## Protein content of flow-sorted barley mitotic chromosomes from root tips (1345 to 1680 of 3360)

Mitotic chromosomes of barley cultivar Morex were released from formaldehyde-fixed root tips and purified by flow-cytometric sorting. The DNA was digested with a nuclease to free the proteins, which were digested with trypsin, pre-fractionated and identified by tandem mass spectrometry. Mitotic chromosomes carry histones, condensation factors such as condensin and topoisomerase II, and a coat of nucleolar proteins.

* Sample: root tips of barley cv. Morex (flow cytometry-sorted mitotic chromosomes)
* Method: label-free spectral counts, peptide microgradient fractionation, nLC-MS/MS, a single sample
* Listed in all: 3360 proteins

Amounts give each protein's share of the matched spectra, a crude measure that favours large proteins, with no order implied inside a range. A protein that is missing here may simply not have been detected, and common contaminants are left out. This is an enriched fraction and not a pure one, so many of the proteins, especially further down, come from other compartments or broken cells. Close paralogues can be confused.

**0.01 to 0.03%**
* A0A287DVR0 S10_plectin domain-containing protein
* A0A287DVR1 S10_plectin domain-containing protein
* A0A287DVR8 S10_plectin domain-containing protein
* A0A287E0W7 NTF2 domain-containing protein
* A0A287EG05 Uncharacterized protein
* A0A287EG11 Uncharacterized protein
* A0A287EG36 Arginine decarboxylase
* A0A287EG51 Arginine decarboxylase
* A0A287EJH4 Glucose-6-phosphate isomerase
* A0A287EJI0 Glucose-6-phosphate isomerase
* A0A287EJJ1 Glucose-6-phosphate isomerase
* A0A287EJK8 Glucose-6-phosphate isomerase
* A0A287EWW4 Dihydrolipoyl dehydrogenase
* A0A287F5Z7 Gln-synt_C domain-containing protein
* A0A287F614 Gln-synt_C domain-containing protein
* A0A287FDX1 Malic enzyme
* A0A287FDY4 Malic enzyme
* A0A287FE18 Uncharacterized protein
* A0A287FE23 Uncharacterized protein
* A0A287FGY5 Uncharacterized protein
* A0A287FGZ3 Uncharacterized protein
* A0A287FPI1 Uncharacterized protein
* A0A287FS01 NAC-A/B domain-containing protein
* A0A287FS03 NAC-A/B domain-containing protein
* A0A287FS08 NAC-A/B domain-containing protein
* A0A287FS20 NAC-A/B domain-containing protein
* A0A287FVF5 Pyruvate phosphate dikinase
* A0A287FVG0 Pyruvate phosphate dikinase
* A0A287FVG4 Pyruvate phosphate dikinase
* A0A287FVG7 Pyruvate phosphate dikinase
* A0A287G292 TPT domain-containing protein
* A0A287G297 TPT domain-containing protein
* A0A287G2A1 TPT domain-containing protein
* A0A287G2A2 TPT domain-containing protein
* A0A287G2A5 TPT domain-containing protein
* A0A287G656 Uncharacterized protein
* A0A287G664 Uncharacterized protein
* A0A287G9P1 Uncharacterized protein
* A0A287G9U9 Uncharacterized protein
* A0A287G9V4 Uncharacterized protein
* A0A287G9W6 Uncharacterized protein
* A0A287GFQ3 Uncharacterized protein
* A0A287GFQ6 Uncharacterized protein
* A0A287GFR4 Uncharacterized protein
* A0A287GFS0 Uncharacterized protein
* A0A287GMW4 Eukaryotic translation initiation factor 3 subunit D
* A0A287GMY1 Eukaryotic translation initiation factor 3 subunit D
* A0A287GTJ2 Tr-type G domain-containing protein
* A0A287GTJ7 Tr-type G domain-containing protein
* A0A287GTK3 CPSF_A domain-containing protein
* A0A287GTL9 Tr-type G domain-containing protein
* A0A287GUC8 Nucleoside diphosphate kinase
* A0A287GUG1 Nucleoside diphosphate kinase
* A0A287GWJ3 Uncharacterized protein
* A0A287H089 Uncharacterized protein
* A0A287H0A8 Methyltransf_11 domain-containing protein
* A0A287H0C1 Methyltransf_11 domain-containing protein
* A0A287H1Q3 Glucose-6-phosphate 1-dehydrogenase
* A0A287H1Q6 Glucose-6-phosphate 1-dehydrogenase
* A0A287H1R3 Glucose-6-phosphate 1-dehydrogenase
* A0A287H1S6 Glucose-6-phosphate 1-dehydrogenase
* A0A287H1S7 Glucose-6-phosphate 1-dehydrogenase
* A0A287H1T2 Glucose-6-phosphate 1-dehydrogenase
* A0A287H1T5 Glucose-6-phosphate 1-dehydrogenase
* A0A287H1U0 Glucose-6-phosphate 1-dehydrogenase
* A0A287H1W8 Glucose-6-phosphate 1-dehydrogenase
* A0A287H1X2 Glucose-6-phosphate 1-dehydrogenase
* A0A287H5G8 S1 motif domain-containing protein
* A0A287HAF0 Xylose isomerase
* A0A287HCR6 Condensin complex subunit 1
* A0A287HIV6 UMP-CMP kinase
* A0A287HKY0 EF1_GNE domain-containing protein
* A0A287HKY8 EF1_GNE domain-containing protein
* A0A287HN36 Uncharacterized protein
* A0A287HND5 Uncharacterized protein
* A0A287HNE1 Uncharacterized protein
* A0A287HNX4 PCI domain-containing protein
* A0A287HP76 PCI domain-containing protein
* A0A287HRA2 Uncharacterized protein
* A0A287HRA7 Uncharacterized protein
* A0A287HRC7 Uncharacterized protein
* A0A287HRD2 Uncharacterized protein
* A0A287HRD7 Uncharacterized protein
* A0A287HRE2 Uncharacterized protein
* A0A287HRK3 Uncharacterized protein
* A0A287HRM0 Uncharacterized protein
* A0A287HRN0 Uncharacterized protein
* A0A287HRN1 Uncharacterized protein
* A0A287HRN3 Uncharacterized protein
* A0A287HRN4 Uncharacterized protein
* A0A287HRP8 Uncharacterized protein
* A0A287I0Y4 40S ribosomal protein S12
* A0A287I0Z1 40S ribosomal protein S12
* A0A287I3F3 Uncharacterized protein
* A0A287I3H8 Uncharacterized protein
* A0A287I3J1 Uncharacterized protein
* A0A287I3N8 Uncharacterized protein
* A0A287I3P2 Uncharacterized protein
* A0A287I3Q5 Uncharacterized protein
* A0A287I5I6 Succinate dehydrogenase [ubiquinone] flavoprotein subunit mitochondrial
* A0A287I5M0 Succinate dehydrogenase [ubiquinone] flavoprotein subunit mitochondrial
* A0A287I5N9 Succinate dehydrogenase [ubiquinone] flavoprotein subunit mitochondrial
* A0A287I5P8 Succinate dehydrogenase [ubiquinone] flavoprotein subunit mitochondrial
* A0A287I5V4 Succinate dehydrogenase [ubiquinone] flavoprotein subunit mitochondrial
* A0A287I9Q8 Importin N-terminal domain-containing protein
* A0A287IB96 Acyl-[acyl-carrier-protein] desaturase
* A0A287IBA0 Acyl-[acyl-carrier-protein] desaturase
* A0A287IBA8 Acyl-[acyl-carrier-protein] desaturase
* A0A287IBC9 Acyl-[acyl-carrier-protein] desaturase
* A0A287IBG4 Acyl-[acyl-carrier-protein] desaturase
* A0A287IBG7 Acyl-[acyl-carrier-protein] desaturase
* A0A287IF50 Uncharacterized protein
* A0A287J0L8 AAA domain-containing protein
* A0A287J0S4 AAA domain-containing protein
* A0A287J0S9 AAA domain-containing protein
* A0A287J0W8 AAA domain-containing protein
* A0A287J482 Uncharacterized protein
* A0A287J4D9 Uncharacterized protein
* A0A287J8T7 Uncharacterized protein
* A0A287J976 Thioredoxin domain-containing protein
* A0A287JL06 Sulfotransferase
* A0A287JL50 Sulfotransferase
* A0A287JZJ9 WD_REPEATS_REGION domain-containing protein
* A0A287K336 Uncharacterized protein
* A0A287K348 Uncharacterized protein
* A0A287K369 Uncharacterized protein
* A0A287K6R3 Uncharacterized protein
* A0A287K6R5 Uncharacterized protein
* A0A287K6S1 Uncharacterized protein
* A0A287K6V9 Uncharacterized protein
* A0A287K6X2 Uncharacterized protein
* A0A287KEH4 tRNA-synt_1 domain-containing protein
* A0A287KEJ7 tRNA-synt_1 domain-containing protein
* A0A287KEK2 tRNA-synt_1 domain-containing protein
* A0A287KEP2 tRNA-synt_1 domain-containing protein
* A0A287KFG9 Glycosyltransferase
* A0A287KST5 Uncharacterized protein
* A0A287KZH3 Ubiquitin carboxyl-terminal hydrolase
* A0A287KZI5 Ubiquitin carboxyl-terminal hydrolase
* A0A287KZI6 Ubiquitin carboxyl-terminal hydrolase
* A0A287KZI7 Ubiquitin carboxyl-terminal hydrolase
* A0A287KZJ0 Ubiquitin carboxyl-terminal hydrolase
* A0A287KZJ1 Ubiquitin carboxyl-terminal hydrolase
* A0A287L129 V-type proton ATPase subunit
* A0A287L1U7 Uncharacterized protein
* A0A287L5S7 Importin N-terminal domain-containing protein
* A0A287LB74 Uncharacterized protein
* A0A287LL67 Uncharacterized protein
* A0A287LL72 Uncharacterized protein
* A0A287LL74 Uncharacterized protein
* A0A287LL78 Uncharacterized protein
* A0A287LL79 Uncharacterized protein
* A0A287LLA0 Uncharacterized protein
* A0A287M8F3 Signal recognition particle subunit SRP72
* A0A287MDR1 DEK_C domain-containing protein
* A0A287MGQ9 MGS domain-containing protein
* A0A287NNK9 Uncharacterized protein
* A0A287NNL5 Uncharacterized protein
* A0A287NNY4 Uncharacterized protein
* A0A287NVF2 Protein transport protein SEC23
* A0A287NVU9 Protein transport protein SEC23
* A0A287NYX4 Uncharacterized protein
* A0A287P113 Uncharacterized protein
* A0A287P2B4 Uncharacterized protein
* A0A287P780 Cation_ATPase_N domain-containing protein
* A0A287P785 Cation_ATPase_N domain-containing protein
* A0A287P8E0 Cation_ATPase_C domain-containing protein
* A0A287PF97 Uncharacterized protein
* A0A287PFD2 Uncharacterized protein
* A0A287PV69 Uncharacterized protein
* A0A287PWX6 Uncharacterized protein
* A0A287PZC3 PCI domain-containing protein
* A0A287Q015 PCI domain-containing protein
* A0A287Q0P3 Uncharacterized protein
* A0A287Q8L7 Uncharacterized protein
* A0A287Q8S2 Uncharacterized protein
* A0A287Q8Y3 Cysteine synthase
* A0A287Q945 Uncharacterized protein
* A0A287Q976 Uncharacterized protein
* A0A287Q9B0 Uncharacterized protein
* A0A287Q9H2 Uncharacterized protein
* A0A287QCE8 Uncharacterized protein
* A0A287QCL0 Uncharacterized protein
* A0A287QRB8 B5 domain-containing protein
* A0A287QT32 Uncharacterized protein
* A0A287QYW5 Signal recognition particle subunit SRP68
* A0A287R455 Glutamine amidotransferase type-1 domain-containing protein
* A0A287R7J8 AMP-binding domain-containing protein
* A0A287R7K9 AMP-binding domain-containing protein
* A0A287R816 AMP-binding domain-containing protein
* A0A287R825 AMP-binding domain-containing protein
* A0A287RBR8 Uncharacterized protein
* A0A287RG91 Uncharacterized protein
* A0A287RUV4 NTF2 domain-containing protein
* A0A287RVJ0 Pyruvate dehydrogenase E1 component subunit beta
* A0A287RVJ5 Pyruvate dehydrogenase E1 component subunit beta
* A0A287RVV2 Pyruvate dehydrogenase E1 component subunit beta
* A0A287RVV7 Pyruvate dehydrogenase E1 component subunit beta
* A0A287RW18 Pyruvate dehydrogenase E1 component subunit beta
* A0A287S284 DHQ_synthase domain-containing protein
* A0A287S2A0 DHQ_synthase domain-containing protein
* A0A287S2G7 DHQ_synthase domain-containing protein
* A0A287SHJ5 Citrate synthase
* A0A287SZN7 Epimerase domain-containing protein
* A0A287SZW7 NAD(P)-bd_dom domain-containing protein
* A0A287T944 Uncharacterized protein
* A0A287T9D0 Uncharacterized protein
* A0A287TEH8 TPR_REGION domain-containing protein
* A0A287U5B3 Cytochrome b-c1 complex subunit Rieske mitochondrial
* A0A287U5H6 Cytochrome b-c1 complex subunit Rieske mitochondrial
* A0A287U5I1 Cytochrome b-c1 complex subunit Rieske mitochondrial
* A0A287U5I5 Cytochrome b-c1 complex subunit Rieske mitochondrial
* A0A287U5K4 Cytochrome b-c1 complex subunit Rieske mitochondrial
* A0A287U5W0 Cytochrome b-c1 complex subunit Rieske mitochondrial
* A0A287U7L4 PCI domain-containing protein
* A0A287U859 PCI domain-containing protein
* A0A287UKK3 PDZ domain-containing protein
* A0A287UL55 Uncharacterized protein
* A0A287URA3 TPR_MLP1_2 domain-containing protein
* A0A287URB3 TPR_MLP1_2 domain-containing protein
* A0A287URD2 TPR_MLP1_2 domain-containing protein
* A0A287URE6 TPR_MLP1_2 domain-containing protein
* A0A287URF2 TPR_MLP1_2 domain-containing protein
* A0A287URF5 TPR_MLP1_2 domain-containing protein
* A0A287URK3 Uncharacterized protein
* A0A287URT3 TPR_MLP1_2 domain-containing protein
* A0A287USD5 Uncharacterized protein
* A0A287USF7 Uncharacterized protein
* A0A287USG5 Uncharacterized protein
* A0A287USJ3 Uncharacterized protein
* A0A287USW5 Uncharacterized protein
* A0A287UY53 Uncharacterized protein
* A0A287UY62 Uncharacterized protein
* A0A287UZ29 Uncharacterized protein
* A0A287UZ45 Uncharacterized protein
* A0A287UZ52 Uncharacterized protein
* A0A287UZ57 Uncharacterized protein
* A0A287UZ62 Uncharacterized protein
* A0A287UZ67 Uncharacterized protein
* A0A287UZJ4 Uncharacterized protein
* A0A287V467 Uncharacterized protein
* A0A287V485 Uncharacterized protein
* A0A287V4M4 Uncharacterized protein
* A0A287V9C1 Uncharacterized protein
* A0A287VES1 Putative cellulose synthase-like protein D2
* A0A287VEY2 Putative cellulose synthase-like protein D2
* A0A287VSV1 MPN domain-containing protein
* A0A287W4I4 PDZ_3 domain-containing protein
* A0A287W4J3 PDZ_3 domain-containing protein
* A0A287W4Q1 PDZ_3 domain-containing protein
* A0A287W4Q6 PDZ_3 domain-containing protein
* A0A287WLW1 PEROXIDASE_4 domain-containing protein
* A0A287WNA6 Uncharacterized protein
* A0A287WNL3 Uncharacterized protein
* A0A287WSB8 CS domain-containing protein
* A0A287WSC2 CS domain-containing protein
* A0A287WSE7 CS domain-containing protein
* A0A287WSJ4 CS domain-containing protein
* A0A287WZ92 PKS_ER domain-containing protein
* A0A287XA71 Tr-type G domain-containing protein
* A0A287XAB1 Tr-type G domain-containing protein
* A0A287XAD0 Tr-type G domain-containing protein
* A0A287XB15 Uncharacterized protein
* A0A287XB43 Uncharacterized protein
* A0A287XB47 Uncharacterized protein
* A0A287XJX7 Uncharacterized protein
* F2CYU4 Cytochrome b-c1 complex subunit Rieske mitochondrial
* F2DHV6 Co-chaperone protein p23
* F2EA93 Predicted protein
* LOC123395561 ATP citrate synthase
* LOC123396104 Predicted protein
* LOC123397978 Predicted protein
* LOC123398509 AMP-binding domain-containing protein
* LOC123401439 H(+)-exporting diphosphatase
* LOC123401508 Predicted protein
* LOC123402227 Predicted protein
* LOC123402525 glutathione transferase
* LOC123404804 Predicted protein
* LOC123410443 Predicted protein
* LOC123410479 tricin synthase
* LOC123411184 Succinate dehydrogenase [ubiquinone] iron-sulfur subunit mitochondrial
* LOC123424465 Predicted protein
* LOC123425075 Predicted protein
* LOC123425228 UMP-CMP kinase
* LOC123425324 EF1_GNE domain-containing protein
* LOC123425756 V-type proton ATPase subunit H
* LOC123426077 Dihydrolipoyl dehydrogenase
* LOC123426778 Arginine decarboxylase
* LOC123427051 Glucose-6-phosphate 1-dehydrogenase
* LOC123427605 Uncharacterized protein
* LOC123428006 Predicted protein
* LOC123428052 UDP-arabinopyranose mutase
* LOC123441591 Pyruvate phosphate dikinase
* LOC123443698 Predicted protein
* LOC123443726 Ubiquitin carboxyl-terminal hydrolase
* LOC123443826 Predicted protein
* LOC123444953 Predicted protein
* LOC123445076 WPP domain-containing protein
* LOC123445093 Signal recognition particle subunit SRP72
* LOC123445361 Predicted protein
* LOC123448213 Uncharacterized protein
* LOC123448379 Predicted protein
* LOC123448865 malate dehydrogenase
* LOC123449627 Eukaryotic translation initiation factor 3 subunit K
* LOC123451970 non-specific serine/threonine protein kinase
* LOC123452096 Predicted protein
* LOC123452368 Signal recognition particle subunit SRP68
* LOC123452966 UDP-glucose 4,6-dehydratase
* M0UG18 Citrate synthase
* M0UNH5 Nuclear pore protein
* M0UZV1 Uncharacterized protein
* M0V315 Uncharacterized protein
* M0V709 Uncharacterized protein
* M0VBA1 ATP synthase subunit d mitochondrial
* M0VNW9 Methyltransf_11 domain-containing protein
* M0VU56 WD_REPEATS_REGION domain-containing protein
* M0WUX6 Uncharacterized protein
* M0WVV5 Uncharacterized protein
* M0WW19 Xylose isomerase
* M0WY96 PKS_AT domain-containing protein
* M0X3G6 Cation_ATPase_N domain-containing protein
* M0X743 Cytochrome b-c1 complex subunit 7
* M0XDX5 Gln-synt_C domain-containing protein
* M0XLI5 Uncharacterized protein
* M0XMQ9 Uncharacterized protein
* M0XQQ8 Predicted protein
* M0XT28 Protein kinase domain-containing protein
* M0XWK0 Uncharacterized protein
* M0Y8U1 40S ribosomal protein S12
* M0YAP1 NAC-A/B domain-containing protein
* M0YJ76 Uncharacterized protein
* M0YJS4 Uncharacterized protein
* M0YTQ5 Glycosyltransferase
* M0Z170 Glutamine amidotransferase type-1 domain-containing protein
* M0Z4F0 Uncharacterized protein
* M0ZCE0 RanBD1 domain-containing protein